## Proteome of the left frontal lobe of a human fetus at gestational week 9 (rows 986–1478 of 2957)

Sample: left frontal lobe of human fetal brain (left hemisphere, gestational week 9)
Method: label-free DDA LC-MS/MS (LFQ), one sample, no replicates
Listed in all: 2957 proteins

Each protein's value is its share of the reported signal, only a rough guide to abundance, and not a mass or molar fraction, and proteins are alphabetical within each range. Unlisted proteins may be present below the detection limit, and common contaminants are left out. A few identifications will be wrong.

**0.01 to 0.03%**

| symbol | protein |
| --- | --- |
| A2M | Alpha-2-macroglobulin |
| ABCE1 | ATP-binding cassette sub-family E member 1 |
| ACIN1 | Apoptotic chromatin condensation inducer in the nucleus |
| ACTR1B | Beta-centractin |
| ADD2 | Beta-adducin |
| ADD3 | Gamma-adducin |
| ADSS2 | Adenylosuccinate synthetase isozyme 2 |
| AGT | Angiotensinogen |
| AHDC1 | Transcription factor Gibbin |
| AIF1L | Allograft inflammatory factor 1-like |
| AIFM1 | Apoptosis-inducing factor 1, mitochondrial |
| AIMP1 | Aminoacyl tRNA synthase complex-interacting multifunctional protein 1 |
| AIMP2 | Aminoacyl tRNA synthase complex-interacting multifunctional protein 2 |
| AKR1C1/AKR1C3 | Aldo-keto reductase family 1 member C1 |
| ALDH6A1 | Methylmalonate-semialdehyde/malonate-semialdehyde dehydrogenase [acylating], mitochondrial |
| ALDH9A1 | 4-trimethylaminobutyraldehyde dehydrogenase |
| AMER2 | APC membrane recruitment protein 2 |
| ANP32B | Acidic leucine-rich nuclear phosphoprotein 32 family member B |
| AP1B1 | AP-1 complex subunit beta-1 |
| AP2S1 | AP-2 complex subunit sigma |
| ARHGAP35 | Rho GTPase-activating protein 35 |
| ATAT1 | Alpha-tubulin N-acetyltransferase 1 |
| ATE1 | Arginyl-tRNA--protein transferase 1 |
| ATIC | Bifunctional purine biosynthesis protein ATIC |
| ATP1B1 | Sodium/potassium-transporting ATPase subunit beta-1 |
| ATP2B4 | Plasma membrane calcium-transporting ATPase 4 |
| ATP5F1EP2/ATP5F1E | ATP synthase subunit epsilon-like protein, mitochondrial |
| ATP6V1B2 | V-type proton ATPase subunit B, brain isoform |
| ATP6V1E1 | V-type proton ATPase subunit E 1 |
| BCAP31 | B-cell receptor-associated protein 31 |
| BCAS2 | Pre-mRNA-splicing factor SPF27 |
| BCL11A | BCL11 transcription factor A |
| BCL11B | B-cell lymphoma/leukemia 11B |
| BSG | Basigin |
| BTF3 | Transcription factor BTF3 |
| CAD | Multifunctional protein CAD |
| CADM1 | Cell adhesion molecule 1 |
| CADPS | Calcium-dependent secretion activator 1 |
| CALD1 | Caldesmon |
| CAMKV | CaM kinase-like vesicle-associated protein |
| CAPG | Macrophage-capping protein |
| CAT | Catalase |
| CBR1 | Carbonyl reductase [NADPH] 1 |
| CBS | Cystathionine beta-synthase |
| CD200 | OX-2 membrane glycoprotein |
| CDC42EP4 | Cdc42 effector protein 4 |
| CDC5L | Cell division cycle 5-like protein |
| CDV3 | Protein CDV3 homolog |
| CFAP20 | Cilia- and flagella-associated protein 20 |
| CFL2 | Cofilin-2 |
| CHCHD3 | MICOS complex subunit MIC19 |
| CHERP | Calcium homeostasis endoplasmic reticulum protein |
| CHMP5 | Charged multivesicular body protein 5 |
| CHORDC1 | Cysteine and histidine-rich domain-containing protein 1 |
| CIAPIN1 | Anamorsin |
| CKAP5 | Cytoskeleton-associated protein 5 |
| CLNS1A | Methylosome subunit pICln |
| CNRIP1 | CB1 cannabinoid receptor-interacting protein 1 |
| CNTFR | Ciliary neurotrophic factor receptor subunit alpha |
| COA3 | Cytochrome c oxidase assembly factor 3 homolog, mitochondrial |
| COL4A1 | Collagen alpha-1(IV) chain |
| COPB1 | Coatomer subunit beta |
| COPS3 | COP9 signalosome complex subunit 3 |
| COPS4 | COP9 signalosome complex subunit 4 |
| COPS8 | COP9 signalosome complex subunit 8 |
| COPZ1 | Coatomer subunit zeta-1 |
| CORO2B | Coronin-2B |
| CPSF7 | Cleavage and polyadenylation specificity factor subunit 7 |
| CREB1 | Cyclic AMP-responsive element-binding protein 1 |
| CRK | Adapter molecule crk |
| CRYM | Ketimine reductase mu-crystallin |
| CRYZ | Quinone oxidoreductase |
| CSNK2A1/CSNK2A3 | Casein kinase II subunit alpha |
| CSRP1 | Cysteine and glycine-rich protein 1 |
| CTCF | Transcriptional repressor CTCF |
| CTPS1 | CTP synthase 1 |
| CYB5B | Cytochrome b5 type B |
| CYFIP1 | Cytoplasmic FMR1-interacting protein 1 |
| CYRIB | CYFIP-related Rac1 interactor B |
| DACH1 | Dachshund homolog 1 |
| DAZAP1 | DAZ-associated protein 1 |
| DCHS1 | Protocadherin-16 |
| DCTPP1 | dCTP pyrophosphatase 1 |
| DCXR | L-xylulose reductase |
| DDX39A | ATP-dependent RNA helicase DDX39A |
| DECR1 | 2,4-dienoyl-CoA reductase [(3E)-enoyl-CoA-producing], mitochondrial |
| DENR | Density-regulated protein |
| DHFR | Dihydrofolate reductase |
| DNAJA2 | DnaJ homolog subfamily A member 2 |
| DNAJB1 | DnaJ homolog subfamily B member 1 |
| DNAJB6 | DnaJ homolog subfamily B member 6 |
| DNAJC9 | DnaJ homolog subfamily C member 9 |
| DTD1 | D-aminoacyl-tRNA deacylase 1 |
| DYNC1LI1 | Cytoplasmic dynein 1 light intermediate chain 1 |
| EBP | 3-beta-hydroxysteroid-Delta(8),Delta(7)-isomerase |
| EDC4 | Enhancer of mRNA-decapping protein 4 |
| EEF1A2 | Elongation factor 1-alpha 2 |
| EFNB2 | Ephrin-B2 |
| EFTUD2 | 116 kDa U5 small nuclear ribonucleoprotein component |
| EIF1AX | Eukaryotic translation initiation factor 1A, X-chromosomal |
| EIF2S2 | Eukaryotic translation initiation factor 2 subunit 2 |
| EIF3E | Eukaryotic translation initiation factor 3 subunit E |
| EIF3F | Eukaryotic translation initiation factor 3 subunit F |
| EIF3G | Eukaryotic translation initiation factor 3 subunit G |
| EIF3J | Eukaryotic translation initiation factor 3 subunit J |
| EIF4G1 | Eukaryotic translation initiation factor 4 gamma 1 |
| ELAVL2 | ELAV-like protein 2 |
| EMD | Emerin |
| ENAH | Protein enabled homolog |
| EPHA7 | Ephrin type-A receptor 7 |
| ERLIN2 | Erlin-2 |
| ETF1 | Eukaryotic peptide chain release factor subunit 1 |
| ETFA | Electron transfer flavoprotein subunit alpha, mitochondrial |
| ETFB | Electron transfer flavoprotein subunit beta |
| FAHD1 | Oxaloacetate tautomerase FAHD1, mitochondrial |
| FARSB | Phenylalanine--tRNA ligase beta subunit |
| FBL | rRNA 2'-O-methyltransferase fibrillarin |
| FERMT2 | Fermitin family homolog 2 |
| FGA | Fibrinogen alpha chain |
| FGG | Fibrinogen gamma chain |
| FHOD1 | FH1/FH2 domain-containing protein 1 |
| FNBP1L | Formin-binding protein 1-like |
| FXR1 | RNA-binding protein FXR1 |
| G3BP1 | Ras GTPase-activating protein-binding protein 1 |
| GARS1 | Glycine--tRNA ligase |
| GATAD2B | Transcriptional repressor p66-beta |
| GCSH | Glycine cleavage system H protein, mitochondrial |
| GGH | Gamma-glutamyl hydrolase |
| GLG1 | Golgi apparatus protein 1 |
| GMFB | Glia maturation factor beta |
| GNAQ | Guanine nucleotide-binding protein G(q) subunit alpha |
| GNG10 | Guanine nucleotide-binding protein G(I)/G(S)/G(O) subunit gamma-10 |
| GOLGA3 | Golgin subfamily A member 3 |
| GORASP2 | Golgi reassembly-stacking protein 2 |
| GPD2 | Glycerol-3-phosphate dehydrogenase, mitochondrial |
| GPX1 | Glutathione peroxidase 1 |
| GPX4 | Phospholipid hydroperoxide glutathione peroxidase GPX4 |
| GRB2 | Growth factor receptor-bound protein 2 |
| GRWD1 | Glutamate-rich WD repeat-containing protein 1 |
| GSTM3 | Glutathione S-transferase Mu 3 |
| GTF2B | Transcription initiation factor IIB |
| GTPBP4 | GTP-binding protein 4 |
| HADH | Hydroxyacyl-coenzyme A dehydrogenase, mitochondrial |
| HAT1 | Histone acetyltransferase type B catalytic subunit |
| HDLBP | Vigilin |
| HK1 | Hexokinase-1 |
| HPCAL1 | Hippocalcin-like protein 1 |
| HRAS | GTPase HRas |
| HSBP1 | Heat shock factor-binding protein 1 |
| HSDL1 | Inactive hydroxysteroid dehydrogenase-like protein 1 |
| HSPG2 | Basement membrane-specific heparan sulfate proteoglycan core protein |
| IK | Protein Red |
| IQGAP1 | Ras GTPase-activating-like protein IQGAP1 |
| ITGA2 | Integrin alpha-2 |
| ITPA | Inosine triphosphate pyrophosphatase |
| KIF2A | Kinesin-like protein KIF2A |
| KPNA2 | Importin subunit alpha-1 |
| KPNA3 | Importin subunit alpha-4 |
| LAMTOR5 | Ragulator complex protein LAMTOR5 |
| LETM1 | Mitochondrial proton/calcium exchanger protein |
| LSM14B | Protein LSM14 homolog B |
| LSM4 | U6 snRNA-associated Sm-like protein LSm4 |
| LSM8 | U6 snRNA-associated Sm-like protein LSm8 |
| LTA4H | Leukotriene A-4 hydrolase |
| LZTFL1 | Leucine zipper transcription factor-like protein 1 |
| MACF1 | Microtubule-actin cross-linking factor 1, isoforms 1/2/3/4/5 |
| MAGED2 | Melanoma-associated antigen D2 |
| MAPRE2 | Microtubule-associated protein RP/EB family member 2 |
| MARS1 | Methionine--tRNA ligase, cytoplasmic |
| MCAM | Cell surface glycoprotein MUC18 |
| MCMBP | Mini-chromosome maintenance complex-binding protein |
| ME2 | NAD-dependent malic enzyme, mitochondrial |
| MOB1A/MOB1B | MOB kinase activator 1A |
| MOB4 | MOB-like protein phocein |
| MPDU1 | Mannose-P-dolichol utilization defect 1 protein |
| MRPS30 | Large ribosomal subunit protein mL65 |
| MSH2 | DNA mismatch repair protein Msh2 |
| MSH6 | DNA mismatch repair protein Msh6 |
| MTCH2 | Mitochondrial carrier homolog 2 |
| MTCL3 | Microtubule cross-linking factor 3 |
| MVD | Diphosphomevalonate decarboxylase |
| MYG1 | MYG1 exonuclease |
| NAE1 | NEDD8-activating enzyme E1 regulatory subunit |
| NAXE | NAD(P)H-hydrate epimerase |
| NCBP1 | Nuclear cap-binding protein subunit 1 |
| NCBP2 | Nuclear cap-binding protein subunit 2 |
| NCKAP1 | Nck-associated protein 1 |
| NDRG2 | Protein NDRG2 |
| NDRG3 | Protein NDRG3 |
| NDUFA2 | NADH dehydrogenase [ubiquinone] 1 alpha subcomplex subunit 2 |
| NDUFS3 | NADH dehydrogenase [ubiquinone] iron-sulfur protein 3, mitochondrial |
| NDUFS4 | NADH dehydrogenase [ubiquinone] iron-sulfur protein 4, mitochondrial |
| NEDD4L | E3 ubiquitin-protein ligase NEDD4-like |
| NIPBL | Nipped-B-like protein |
| NIPSNAP2 | Protein NipSnap homolog 2 |
| NIT2 | Omega-amidase NIT2 |
| NOP56 | Nucleolar protein 56 |
| NSF | Vesicle-fusing ATPase |
| NUBP1 | Cytosolic Fe-S cluster assembly factor NUBP1 |
| NUBP2 | Cytosolic Fe-S cluster assembly factor NUBP2 |
| NUDT1 | Oxidized purine nucleoside triphosphate hydrolase |
| NUDT10/NUDT11 | Diphosphoinositol polyphosphate phosphohydrolase 3-alpha |
| NUDT3 | Diphosphoinositol polyphosphate phosphohydrolase 1 |
| NUDT5 | ADP-sugar pyrophosphatase |
| NUP214 | Nuclear pore complex protein Nup214 |
| NUP93 | Nuclear pore complex protein Nup93 |
| NUP98 | Nuclear pore complex protein Nup98-Nup96 |
| OGN | Mimecan |
| OLA1 | Obg-like ATPase 1 |
| OXCT1 | Succinyl-CoA:3-ketoacid coenzyme A transferase 1, mitochondrial |
| OXSR1 | Serine/threonine-protein kinase OSR1 |
| PAIP1 | Polyadenylate-binding protein-interacting protein 1 |
| PCNP | PEST proteolytic signal-containing nuclear protein |
| PDCD6IP | Programmed cell death 6-interacting protein |
| PDHA1 | Pyruvate dehydrogenase E1 component subunit alpha, somatic form, mitochondrial |
| PDLIM1 | PDZ and LIM domain protein 1 |
| PELP1 | Proline-, glutamic acid- and leucine-rich protein 1 |
| PFDN1 | Prefoldin subunit 1 |
| PFKP | ATP-dependent 6-phosphofructokinase, platelet type |
| PGM2 | Phosphopentomutase |
| PHF5A | PHD finger-like domain-containing protein 5A |
| PIN4 | Peptidyl-prolyl cis-trans isomerase NIMA-interacting 4 |
| PIP4K2B | Phosphatidylinositol 5-phosphate 4-kinase type-2 beta |
| PITPNB | Phosphatidylinositol transfer protein beta isoform |
| PLEC | Plectin |
| PMVK | Phosphomevalonate kinase |
| PNN | Pinin |
| POGZ | Pogo transposable element with ZNF domain |
| POLDIP3 | Polymerase delta-interacting protein 3 |
| POU3F3 | POU domain, class 3, transcription factor 3 |
| PPAT | Amidophosphoribosyltransferase |
| PPM1G | Protein phosphatase 1G |
| PPP1CC | Serine/threonine-protein phosphatase PP1-gamma catalytic subunit |
| PPP1R8 | Nuclear inhibitor of protein phosphatase 1 |
| PPP2R2A | Serine/threonine-protein phosphatase 2A 55 kDa regulatory subunit B alpha isoform |
| PPP2R5D | Serine/threonine-protein phosphatase 2A 56 kDa regulatory subunit delta isoform |
| PPP2R5E | Serine/threonine-protein phosphatase 2A 56 kDa regulatory subunit epsilon isoform |
| PPP5C | Serine/threonine-protein phosphatase 5 |
| PREP | Prolyl endopeptidase |
| PRKAR2A | cAMP-dependent protein kinase type II-alpha regulatory subunit |
| PRKCA | Protein kinase C alpha type |
| PRKRA | Interferon-inducible double-stranded RNA-dependent protein kinase activator A |
| PRPSAP2 | Phosphoribosyl pyrophosphate synthase-associated protein 2 |
| PSMC4 | 26S proteasome regulatory subunit 6B |
| PSMD10 | 26S proteasome non-ATPase regulatory subunit 10 |
| PSMD12 | 26S proteasome non-ATPase regulatory subunit 12 |
| PSMD14 | 26S proteasome non-ATPase regulatory subunit 14 |
| PSMD6 | 26S proteasome non-ATPase regulatory subunit 6 |
| PSMF1 | Proteasome inhibitor PI31 subunit |
| PTGR1 | Prostaglandin reductase 1 |
| RAB11FIP1 | Rab11 family-interacting protein 1 |
| RAB21 | Ras-related protein Rab-21 |
| RAB2B | Ras-related protein Rab-2B |
| RAB5B | Ras-related protein Rab-5B |
| RAB8A | Ras-related protein Rab-8A |
| RANGAP1 | Ran GTPase-activating protein 1 |
| RARS1 | Arginine--tRNA ligase, cytoplasmic |
| RBM25 | RNA-binding protein 25 |
| RBM26 | RNA-binding protein 26 |
| RBX1 | E3 ubiquitin-protein ligase RBX1 |
| RECQL | ATP-dependent DNA helicase Q1 |
| REPS1 | RalBP1-associated Eps domain-containing protein 1 |
| RHEB | GTP-binding protein Rheb |
| RNPS1 | RNA-binding protein with serine-rich domain 1 |
| ROCK2 | Rho-associated protein kinase 2 |
| RPL15 | Large ribosomal subunit protein eL15 |
| RPL36 | Large ribosomal subunit protein eL36 |
| RPLP1 | Large ribosomal subunit protein P1 |
| RPRD1A | Regulation of nuclear pre-mRNA domain-containing protein 1A |
| SCCPDH | Saccharopine dehydrogenase-like oxidoreductase |
| SCFD1 | Sec1 family domain-containing protein 1 |
| SCP2 | Sterol carrier protein 2 |
| SDHA | Succinate dehydrogenase [ubiquinone] flavoprotein subunit, mitochondrial |
| SEC23A | Protein transport protein Sec23A |
| SEC61A1 | Protein transport protein Sec61 subunit alpha isoform 1 |
| SELENOH | Selenoprotein H |
| SEPTIN5 | Septin-5 |
| SEPTIN6 | Septin-6 |
| SFXN3 | Sideroflexin-3 |
| SH3GL1 | Endophilin-A2 |
| SHTN1 | Shootin-1 |
| SKIC8 | Superkiller complex protein 8 |
| SLC16A1 | Monocarboxylate transporter 1 |
| SLC3A2 | Amino acid transporter heavy chain SLC3A2 |
| SLIRP | SRA stem-loop-interacting RNA-binding protein, mitochondrial |
| SLK | STE20-like serine/threonine-protein kinase |
| SMARCE1 | SWI/SNF-related matrix-associated actin-dependent regulator of chromatin subfamily E member 1 |
| SMC4 | Structural maintenance of chromosomes protein 4 |
| SMNDC1 | Survival of motor neuron-related-splicing factor 30 |
| SMU1 | WD40 repeat-containing protein SMU1 |
| SNCA | Alpha-synuclein |
| SNRNP40 | U5 small nuclear ribonucleoprotein 40 kDa protein |
| SNW1 | SNW domain-containing protein 1 |
| SNX2 | Sorting nexin-2 |
| SNX5 | Sorting nexin-5 |
| SOD2 | Superoxide dismutase [Mn], mitochondrial |
| SPCS2 | Signal peptidase complex subunit 2 |
| SPCS3 | Signal peptidase complex subunit 3 |
| SRC | Proto-oncogene tyrosine-protein kinase Src |
| SRP72 | Signal recognition particle subunit SRP72 |
| SRRM2 | Serine/arginine repetitive matrix protein 2 |
| SSR4 | Translocon-associated protein subunit delta |
| STOML2 | Stomatin-like protein 2, mitochondrial |
| STT3A | Dolichyl-diphosphooligosaccharide--protein glycosyltransferase subunit STT3A |
| STX12 | Syntaxin-12 |
| STX7 | Syntaxin-7 |
| SUCLA2 | Succinate--CoA ligase [ADP-forming] subunit beta, mitochondrial |
| SUCLG1 | Succinate--CoA ligase [ADP/GDP-forming] subunit alpha, mitochondrial |
| SUGT1 | Protein SGT1 homolog |
| SULT1E1 | Sulfotransferase 1E1 |
| SUN2 | SUN domain-containing protein 2 |
| SYNE2 | Nesprin-2 |
| SYT1 | Synaptotagmin-1 |
| SYVN1 | E3 ubiquitin-protein ligase synoviolin |
| TARS1 | Threonine--tRNA ligase 1, cytoplasmic |
| TAX1BP3 | Tax1-binding protein 3 |
| TBCD | Tubulin-specific chaperone D |
| TBR1 | T-box brain protein 1 |
| TCEA1 | Transcription elongation factor A protein 1 |
| TECR | Very-long-chain enoyl-CoA reductase |
| THRAP3 | Thyroid hormone receptor-associated protein 3 |
| TMED10 | Transmembrane emp24 domain-containing protein 10 |
| TMOD2 | Tropomodulin-2 |
| TMX1 | Thioredoxin-related transmembrane protein 1 |
| TOMM22 | Mitochondrial import receptor subunit TOM22 homolog |
| TPR | Nucleoprotein TPR |
| TRAP1 | Heat shock protein 75 kDa, mitochondrial |
| TUBB6 | Tubulin beta-6 chain |
| TWF1 | Twinfilin-1 |
| TXNDC17 | Thioredoxin domain-containing protein 17 |
| TXNRD1 | Thioredoxin reductase 1, cytoplasmic |
| UBE2K | Ubiquitin-conjugating enzyme E2 K |
| UBQLN4 | Ubiquilin-4 |
| UBR4 | E3 ubiquitin-protein ligase UBR4 |
| UGP2 | UTP--glucose-1-phosphate uridylyltransferase |
| UQCRH | Cytochrome b-c1 complex subunit 6, mitochondrial |
| USP47 | Ubiquitin carboxyl-terminal hydrolase 47 |
| USP7 | Ubiquitin carboxyl-terminal hydrolase 7 |
| VAPB | Vesicle-associated membrane protein-associated protein B/C |
| VARS1 | Valine--tRNA ligase |
| VPS29 | Vacuolar protein sorting-associated protein 29 |
| WARS1 | Tryptophan--tRNA ligase, cytoplasmic |
| WASF1 | Actin-binding protein WASF1 |
| WBP2 | WW domain-binding protein 2 |
| WDR48 | WD repeat-containing protein 48 |
| XRCC1 | DNA repair protein XRCC1 |
| YLPM1 | YLP motif-containing protein 1 |
| YTHDF2 | YTH domain-containing family protein 2 |
| YTHDF3 | YTH domain-containing family protein 3 |

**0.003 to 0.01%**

| gene | name |
| --- | --- |
| ABHD10 | Palmitoyl-protein thioesterase ABHD10, mitochondrial |
| ACO1 | Cytoplasmic aconitate hydratase |
| ADAR | Double-stranded RNA-specific adenosine deaminase |
| ADPRS | ADP-ribosylhydrolase ARH3 |
| AFG3L2 | Mitochondrial inner membrane m-AAA protease component AFG3L2 |
| AGO1 | Protein argonaute-1 |
| AIP | AH receptor-interacting protein |
| ALDH1B1 | Aldehyde dehydrogenase X, mitochondrial |
| ALDH3A2 | Aldehyde dehydrogenase family 3 member A2 |
| AP3B1 | AP-3 complex subunit beta-1 |
| AP3S1 | AP-3 complex subunit sigma-1 |
| APEH | Acylamino-acid-releasing enzyme |
| ARF6 | ADP-ribosylation factor 6 |
| ARHGAP1 | Rho GTPase-activating protein 1 |
| ARL6IP5 | PRA1 family protein 3 |
| ARPC5L | Actin-related protein 2/3 complex subunit 5-like protein |
| ASRGL1 | Isoaspartyl peptidase/L-asparaginase |
| BAX | Apoptosis regulator BAX |
| BAZ1B | Tyrosine-protein kinase BAZ1B |
| BLMH | Bleomycin hydrolase |
| BLVRB | Flavin reductase (NADPH) |
| CAP2 | Adenylyl cyclase-associated protein 2 |
| CCAR1 | Cell division cycle and apoptosis regulator protein 1 |
| CD99 | CD99 antigen |
| CDS2 | Phosphatidate cytidylyltransferase 2 |
| CFDP1 | Craniofacial development protein 1 |
| CHLSN | Protein cholesin |
| CLIP2 | CAP-Gly domain-containing linker protein 2 |
| CLTB | Clathrin light chain B |
| CNTN1 | Contactin-1 |
| COL6A2 | Collagen alpha-2(VI) chain |
| COL6A3 | Collagen alpha-3(VI) chain |
| COX6C | Cytochrome c oxidase subunit 6C |
| CSTF2T | Cleavage stimulation factor subunit 2 tau variant |
| CYC1 | Cytochrome c1, heme protein, mitochondrial |
| DLAT | Dihydrolipoyllysine-residue acetyltransferase component of pyruvate dehydrogenase complex, mitochondrial |
| DNAJB11 | DnaJ homolog subfamily B member 11 |
| EHD1 | EH domain-containing protein 1 |
| EIF5 | Eukaryotic translation initiation factor 5 |
| ENY2 | Transcription and mRNA export factor ENY2 |
| EPB41 | Protein 4.1 |
| ERP44 | Endoplasmic reticulum resident protein 44 |
| FGB | Fibrinogen beta chain |
| GET3 | ATPase GET3 |
| GFAP | Glial fibrillary acidic protein |
| GFUS | GDP-L-fucose synthase |
| GLYR1 | Cytokine-like nuclear factor N-PAC |
| GNG12 | Guanine nucleotide-binding protein G(I)/G(S)/G(O) subunit gamma-12 |
| GPHN | Gephyrin |
| GPS1 | COP9 signalosome complex subunit 1 |
| GSS | Glutathione synthetase |
| GSTM1/GSTM4 | Glutathione S-transferase Mu 1 |
| HARS1 | Histidine--tRNA ligase, cytoplasmic |
| HDGFL3 | Hepatoma-derived growth factor-related protein 3 |
| HGS | Hepatocyte growth factor-regulated tyrosine kinase substrate |
| HNRNPLL | Heterogeneous nuclear ribonucleoprotein L-like |
| HPF1 | Histone PARylation factor 1 |
| HSD17B4 | Peroxisomal multifunctional enzyme type 2 |
| IARS1 | Isoleucine--tRNA ligase, cytoplasmic |
| IGFBP2 | Insulin-like growth factor-binding protein 2 |
| KLC4 | Kinesin light chain 4 |
| KNG1 | Kininogen-1 |
| KYAT3 | Kynurenine--oxoglutarate transaminase 3 |
| LARP1 | La-related protein 1 |
| LSM6 | U6 snRNA-associated Sm-like protein LSm6 |
| LZIC | Protein LZIC |
| MACROD1 | ADP-ribose glycohydrolase MACROD1 |
| MAP2K1 | Dual specificity mitogen-activated protein kinase kinase 1 |
| MPPED2 | Metallophosphoesterase MPPED2 |
| MTDH | Protein LYRIC |
| MTX2 | Metaxin-2 |
| NCAPD2 | Condensin complex subunit 1 |
| NCDN | Neurochondrin |
| NCOA5 | Nuclear receptor coactivator 5 |
| NDUFA5 | NADH dehydrogenase [ubiquinone] 1 alpha subcomplex subunit 5 |
| NDUFV1 | NADH dehydrogenase [ubiquinone] flavoprotein 1, mitochondrial |
| NDUFV2 | NADH dehydrogenase [ubiquinone] flavoprotein 2, mitochondrial |
| NEDD8 | Ubiquitin-like protein NEDD8 |
| NFYC | Nuclear transcription factor Y subunit gamma |
| NIPSNAP3A | Protein NipSnap homolog 3A |
| NMT1 | Glycylpeptide N-tetradecanoyltransferase 1 |
| NOVA1 | RNA-binding protein Nova-1 |
| NT5C2 | Cytosolic purine 5'-nucleotidase |
| NXN | Nucleoredoxin |
| OCIAD1 | OCIA domain-containing protein 1 |
| OGA | Protein O-GlcNAcase |
| PAPSS1 | Bifunctional 3'-phosphoadenosine 5'-phosphosulfate synthase 1 |
| PDCD4 | Programmed cell death protein 4 |
| PDXP | Chronophin |
| PHC2 | Polyhomeotic-like protein 2 |
| PICALM | Phosphatidylinositol-binding clathrin assembly protein |
| PIK3C2B | Phosphatidylinositol 4-phosphate 3-kinase C2 domain-containing subunit beta |
| PLCG1 | 1-phosphatidylinositol 4,5-bisphosphate phosphodiesterase gamma-1 |
| PLD3 | 5'-3' exonuclease PLD3 |
| PLRG1 | Pleiotropic regulator 1 |
| PPA2 | Inorganic pyrophosphatase 2, mitochondrial |
| PPP1R7 | Protein phosphatase 1 regulatory subunit 7 |
| PPP3CA | Protein phosphatase 3 catalytic subunit alpha |
| PPP4R3A | Serine/threonine-protein phosphatase 4 regulatory subunit 3A |
| PPT1 | Palmitoyl-protein thioesterase 1 |
| PRKAR2B | cAMP-dependent protein kinase type II-beta regulatory subunit |
| PSMD9 | 26S proteasome non-ATPase regulatory subunit 9 |
| PSME3 | Proteasome activator complex subunit 3 |
| PYM1 | Partner of Y14 and mago |
| QARS1 | Glutamine--tRNA ligase |
| RAP1A | Ras-related protein Rap-1A |
| RBM10 | RNA-binding protein 10 |
| RDH11 | Retinol dehydrogenase 11 |
| RFC2 | Replication factor C subunit 2 |
| SART3 | Spliceosome associated factor 3, U4/U6 recycling protein |
| SCAMP3 | Secretory carrier-associated membrane protein 3 |
| SDCBP | Syntenin-1 |
| SEC16A | Protein transport protein Sec16A |
| SEC61G | Protein transport protein Sec61 subunit gamma |
| SEPHS1 | Selenide, water dikinase 1 |
| SERPINF2 | Alpha-2-antiplasmin |
| SMARCB1 | SWI/SNF-related matrix-associated actin-dependent regulator of chromatin subfamily B member 1 |
| SMC2 | Structural maintenance of chromosomes protein 2 |
| SNX3 | Sorting nexin-3 |
| SRP54 | Signal recognition particle subunit SRP54 |
| SUGP2 | SURP and G-patch domain-containing protein 2 |
| TBL1XR1 | F-box-like/WD repeat-containing protein TBL1XR1 |
| TFAM | Transcription factor A, mitochondrial |
| TIPRL | TIP41-like protein |
| TLE3 | Transducin-like enhancer protein 3 |
| TMED7 | Transmembrane emp24 domain-containing protein 7 |
| TP53I11 | Tumor protein p53-inducible protein 11 |
| TRIM2 | Tripartite motif-containing protein 2 |
| TRIM24 | Transcription intermediary factor 1-alpha |
| TRIM46 | Tripartite motif-containing protein 46 |
| TTLL12 | Tubulin--tyrosine ligase-like protein 12 |
| TUBG1/TUBG2 | Tubulin gamma-1 chain |
| UGGT1 | UDP-glucose:glycoprotein glucosyltransferase 1 |
| UROD | Uroporphyrinogen decarboxylase |
| USO1 | General vesicular transport factor p115 |
| USP14 | Ubiquitin carboxyl-terminal hydrolase 14 |
| USP24 | Ubiquitin carboxyl-terminal hydrolase 24 |
| WDR18 | WD repeat-containing protein 18 |
| XPNPEP1 | Xaa-Pro aminopeptidase 1 |
| XPO7 | Exportin-7 |
| XRN2 | 5'-3' exoribonuclease 2 |
| ZBTB18 | Zinc finger and BTB domain-containing protein 18 |
| ZEB2 | Zinc finger E-box-binding homeobox 2 |
| ZYX | Zyxin |